Homo sapiens AKAP9, A-kinase anchor protein 9 [Q99996] (entries 1 to 201 of 603)

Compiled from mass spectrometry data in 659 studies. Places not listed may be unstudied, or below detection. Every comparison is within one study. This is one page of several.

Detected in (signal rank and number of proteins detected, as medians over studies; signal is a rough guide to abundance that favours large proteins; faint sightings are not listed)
iPSC-derived neural cells: #81 of 8300 (1 study)
RC-K8 cells: #90 of 7800 (1 study)
OCI-Ly1 cells: #100 of 7900 (1 study)
iPSC-derived neuronal cells: #110 of 7600 (1 study)
MCF7 and T47D cells: #120 of 7400 (1 study)
SK-MEL-239 cells: #110 of 4700 (1 study)
ARPE-19 cells: #180 of 8300 (1 study)
NALM-6 cells: #200 of 8100 (1 study)
KBM-7 cells: #220 of 7500 (1 study)
vertebra bone marrow: #190 of 5400 (1 study)
LM2 cells: #230 of 7400 (1 study)
pelvis bone marrow: #220 of 5500 (1 study)
cultured breast cell line: #280 of 6900 (1 study)
JJN-3 cells: #310 of 8400 (1 study)
mammary xenograft tumor (Homo sapiens with Mus musculus): #330 of 8100 (1 study)
NCI-H1568 cells: #310 of 7200 (1 study)
HFFF-TERT fibroblasts (Homo sapiens with Human betaherpesvirus 5): #350 of 7000 (2 studies, 280 to 420)
embryoid bodies: #360 of 7200 (1 study)
mesangial cells: #360 of 6800 (1 study)
renal proximal tubular epithelial cells: #390 of 7500 (1 study)
NCI-H929 cells: #420 of 8500 (1 study)
MRC-5 cells: #350 of 5900 (1 study)
GSC456 glioblastoma stem cells: #380 of 7000 (1 study)
MRC-5 cells (Homo sapiens with Simian adenovirus Y25 with Severe acute respiratory syndrome coronavirus 2): #350 of 5900 (1 study)
renal proximal tubular epithelial cells (Homo sapiens with BK polyomavirus): #400 of 7500 (1 study)
urothelial cells (Homo sapiens with BK polyomavirus): #410 of 7500 (1 study)
fibroblasts (Homo sapiens with Murine respirovirus): #400 of 7300 (1 study)
MEL202 R625G-DEG cells: #420 of 7900 (1 study)
pleura: #350 of 5500 (1 study)
urothelial cells: #420 of 7500 (1 study)
kidney tubular epithelial cells: #500 of 9200 (1 study)
RERF-LC-KJ cells: #300 of 3300 (1 study)
foreskin fibroblasts: #480 of 7200 (1 study)
TIG-3 cells: #480 of 6700 (1 study)
osteosarcoma cells: #500 of 7100 (1 study)
bone marrow mesenchymal stem cells: #510 of 7100 (1 study)
ABC-1 cells: #360 of 3300 (1 study)
D283 Med cells: #600 of 9600 (1 study)
iPSC-derived neural stem cells (Homo sapiens with Zika virus): #250 of 1500 (1 study)
THP-1 macrophages (Homo sapiens with Vaccinia virus): #550 of 7200 (1 study)
pancreatic neuroendocrine neoplasm: #550 of 7000 (1 study)
A549 cells (Homo sapiens with Simian adenovirus Y25 with Severe acute respiratory syndrome coronavirus 2): #560 of 6400 (1 study)
osteoblasts: #590 of 7100 (1 study)
SK-MEL-28 cells: #740 of 11000 (1 study)
ovarian clear cell carcinoma cells: #570 of 6100 (1 study)
iPSC-derived cortical neurons: #500 of 4600 (1 study)
giant cell tumor of bone cells: #620 of 7000 (1 study)
THP-1 macrophages: #550 of 5500 (3 studies, 380 to 2000)
HFFF2 cells: #660 of 6700 (1 study)
HFFF2 cells (Homo sapiens with Human betaherpesvirus 5): #670 of 6800 (1 study)
A-498 cells: #710 of 7400 (1 study)
1BR3-hTERT cells: #720 of 7400 (1 study)
skull bone marrow: #570 of 4300 (1 study)
iPSC-derived retinal pigment epithelium: #760 of 7600 (1 study)
LS180 cells: #960 of 11000 (1 study)
synovial membrane: #770 of 7000 (1 study)
luminal progenitor cells: #720 of 5800 (1 study)
TEX cells: #790 of 6800 (1 study)
blood plasma: #320 of 1100 (2 studies, 310 to 340)
1321N1 cells: #1000 of 11000 (1 study)
kidney tubulointerstitium: #820 of 6800 (1 study)
cervical squamous cell carcinoma cells: #790 of 6300 (1 study)
colon organoids: #570 of 3300 (3 studies, 210 to 3100)
HFFF-TERT fibroblasts (Homo sapiens with human cytomegalovirus): #760 of 5800 (1 study)
LNCaP AI cells: #830 of 6700 (1 study)
myotubes: #710 of 4800 (1 study)
mesenchymal stem cells: #850 of 6900 (2 studies, 220 to 1500)
retinal pigment epithelium: #910 of 7100 (1 study)
HCCLM3 cells: #830 of 5800 (1 study)
midbrain organoids: #730 of 4400 (2 studies, 180 to 1300)
hair shaft: #240 of 440 (1 study)
pelvis: #840 of 5400 (1 study)
tumor: #900 of 6200 (1 study)
Huh7 cells (Homo sapiens with MERS coronavirus): #950 of 6900 (1 study)
prefrontal cortex: #1100 of 8500 (1 study)
22Rv1 cells: #950 of 6700 (3 studies, 630 to 2100)
fibroblasts: #880 of 5700 (4 studies, 400 to 2000)
fibroblasts (Homo sapiens with Human betaherpesvirus 5): #980 of 6900 (1 study)
BT-20 cells: #1100 of 8100 (1 study)
A549-hACE2 cells: #980 of 6700 (1 study)
TT cells: #1100 of 8100 (1 study)
BT-549 cells: #1000 of 7000 (3 studies, 590 to 1500)
A549-hACE2 cells (Homo sapiens with Severe acute respiratory syndrome coronavirus 2): #1000 of 6700 (1 study)
HaCaT cells (Homo sapiens with Human alphaherpesvirus 1): #960 of 5800 (1 study)
A673 cells: #990 of 5900 (2 studies, 730 to 1200)
K029A cells: #1100 of 6600 (1 study)
KM12L4a cells: #1000 of 5600 (1 study)
LS1034 cells: #1200 of 7900 (1 study)
DKFZ-BT40 cells: #1000 of 5600 (1 study)
honeycomb cyst airway: #810 of 3500 (1 study)
heart left ventricle: #870 of 4000 (2 studies, 500 to 1200)
fibroblasts (Homo sapiens with human cytomegalovirus): #1100 of 6600 (1 study)
AsPC-1 cells: #1200 of 6700 (1 study)
GP2d cells: #1100 of 6200 (1 study)
Flp-In 293 cells: #1300 of 7700 (1 study)
SaOS-2 cells: #1200 of 7000 (1 study)
DKFZ-BT66 cells: #1100 of 5700 (1 study)
prostate tumor orthograft (Homo sapiens with Mus musculus): #800 of 3000 (1 study)
cancer cell lines: #1200 of 6900 (2 studies, 850 to 1600)
enteroids: #1200 of 6300 (1 study)
lung microvascular endothelial cells: #1000 of 4600 (1 study)
Caco-2 cells: #1200 of 6000 (4 studies, 360 to 2300)
SK-BR-3 cells: #1200 of 5700 (2 studies, 920 to 1400)
thyroid: #680 of 1900 (1 study)
Hs 578T cells: #1200 of 5600 (2 studies, 280 to 2100)
HFFF-TERT fibroblasts: #1300 of 6900 (2 studies, 670 to 2000)
lung airway cells: #620 of 1500 (1 study)
HFFF-TERT fibroblasts (Homo sapiens with Vaccinia virus): #1400 of 6900 (2 studies, 700 to 2000)
induced neurons: #1400 of 7600 (3 studies, 840 to 1700)
SNU-C5 cells (Homo sapiens with Escherichia coli): #1600 of 9100 (1 study)
SH-SY5Y cells: #1500 of 7500 (13 studies, middle half 1100 to 2700)
CD34+ hematopoietic stem/progenitor cells: #1400 of 7000 (1 study)
Ishikawa cells: #1400 of 6800 (1 study)
MD55A3 cells: #1500 of 7700 (1 study)
iPSC-derived microglia: #1400 of 6500 (1 study)
colon goblet cells: #1400 of 6800 (1 study)
Huh7 cells (Homo sapiens with SARS coronavirus): #1400 of 6500 (1 study)
SNU-C5 cells: #1600 of 8000 (1 study)
Ewing sarcoma cells: #1500 of 7300 (1 study)
T-ALL cells: #1200 of 4800 (2 studies, 620 to 1900)
valve interstitial cells: #1600 of 7600 (1 study)
prostate cancer organoids: #1600 of 7100 (1 study)
bone marrow plasma cells: #1300 of 4900 (2 studies, 490 to 2100)
DLD-1 cells: #1600 of 7800 (4 studies, 1100 to 3900)
vertebra: #1400 of 5700 (1 study)
VCaP cells: #1500 of 6300 (2 studies, 780 to 2200)
small airway: #960 of 2600 (1 study)
OE33 cells: #1300 of 4600 (2 studies, 1100 to 1400)
lymph node: #850 of 2000 (1 study)
liver spheroids: #1500 of 5900 (1 study)
KMS-34 cells: #1300 of 4700 (1 study)
451Lu cells: #1200 of 4000 (1 study)
SU.86.86 cells: #1700 of 7900 (1 study)
lung: #1800 of 8800 (3 studies, 1300 to 1800)
MDA-MB-231-LM2 cells: #1500 of 5600 (1 study)
skeletal muscle fibers: #1000 of 2800 (2 studies, 660 to 1400)
T47D cells: #1500 of 5600 (3 studies, 1100 to 1600)
SUM159PT cells: #1600 of 6400 (3 studies, 1400 to 3600)
SW1990 cells: #1600 of 7000 (1 study)
kidney cortex: #1600 of 6200 (1 study)
MAST109 cells: #1900 of 8700 (1 study)
cortical organoids: #1400 of 4900 (3 studies, 820 to 1700)
Caco-2 cells (Homo sapiens with Severe acute respiratory syndrome coronavirus 2): #1500 of 5200 (3 studies, 790 to 2400)
MDA-MB-468 cells: #1600 of 6200 (4 studies, 1000 to 2400)
peripheral blood mononuclear cells: #1600 of 6100 (2 studies, 1500 to 1700)
pancreatic tumor: #1900 of 8200 (2 studies, 1400 to 2400)
coronary artery smooth muscle cells: #1300 of 4000 (1 study)
colon mucosa: #1400 of 4600 (2 studies, 930 to 1900)
HPAC cells: #1700 of 6100 (1 study)
hTERT RPE-1 cells: #1800 of 7100 (3 studies, 240 to 3100)
cholangiocytes: #1800 of 7500 (1 study)
low-grade serous ovarian cancer cells: #1200 of 3400 (1 study)
MIA PaCa-2 cells: #1700 of 6500 (6 studies, 640 to 5500)
nasal epithelium ALI culture: #1400 of 4300 (1 study)
Panc 10.05 cells: #1600 of 5500 (1 study)
Mast97 cells: #2000 of 8700 (1 study)
HaCaT cells: #2000 of 8400 (3 studies, 1000 to 4600)
cultured cancer cells: #2000 of 8300 (1 study)
KCNR cells: #2100 of 8700 (1 study)
embryonic stem cells: #2000 of 8000 (4 studies, 700 to 3100)
iPSC-derived astrocytes (Homo sapiens with JC polyomavirus): #1900 of 7600 (1 study)
COR-L24 cells: #2100 of 8500 (1 study)
medulloblastoma tumor: #2000 of 8300 (1 study)
craniopharyngioma: #1400 of 3600 (1 study)
RCC4 cells: #1800 of 6300 (1 study)
skin-derived mast cells: #1500 of 4100 (1 study)
143B cells: #1500 of 4500 (1 study)
KYSE-270 cells: #2100 of 8300 (1 study)
glioblastoma cells: #2100 of 8700 (2 studies, 350 to 3900)
nasal epithelium ALI culture (Homo sapiens with Severe acute respiratory syndrome coronavirus 2): #1500 of 4300 (1 study)
Ramos cells: #1900 of 6700 (2 studies, 1700 to 2100)
Ewing sarcoma xenograft tumors (Homo sapiens with Mus musculus): #1700 of 5600 (1 study)
GAMG cells: #2000 of 7000 (2 studies, 1500 to 2400)
MCF-7 cells: #1900 of 6400 (18 studies, middle half 660 to 2600)
peripheral blood AML blasts: #1700 of 5500 (1 study)
RS4;11 cells: #1800 of 5800 (1 study)
MO3.13 cells: #1000 of 2000 (1 study)
low-grade serous ovarian carcinoma cell lines: #1700 of 5500 (1 study)
dermal microvascular endothelial cells: #1900 of 6700 (2 studies, 330 to 3600)
SNU-423 cells: #1900 of 6600 (1 study)
esophagus: #1900 of 5800 (3 studies, 910 to 3600)
lentoid bodies: #2300 of 8700 (1 study)
WM239A cells: #2100 of 7200 (1 study)
patient-derived tumoroids: #2000 of 6600 (1 study)
cortical plate: #1200 of 2600 (1 study)
pancreatic stroma: #1800 of 5300 (1 study)
fibroblastic foci: #1300 of 2700 (1 study)
kidney: #2000 of 6400 (1 study)
NB1 cells: #2300 of 8300 (2 studies, 340 to 4200)
A549 cells: #2100 of 7100 (18 studies, middle half 1400 to 3700)
PNT1A cells: #1800 of 5300 (1 study)
Mono-Mac-6 cells: #1900 of 6000 (1 study)
left ventricle: #2000 of 6100 (2 studies, 1400 to 2500)
iPSC-derived midbrain progenitor cells: #2100 of 6700 (1 study)
transplanted colon organoids: #1700 of 4700 (1 study)
pancreatic islets: #1700 of 4700 (3 studies, 1600 to 3300)
OCI-AML3 cells: #1800 of 5100 (2 studies, 1500 to 2200)
OVCAR-8 cells: #2000 of 6000 (1 study)
Huh7 cells (Homo sapiens with Severe acute respiratory syndrome coronavirus 2): #2200 of 7600 (1 study)
medulloblastoma: #2300 of 7700 (2 studies, 2000 to 2500)
exocrine pancreas parenchyma: #2000 of 5900 (1 study)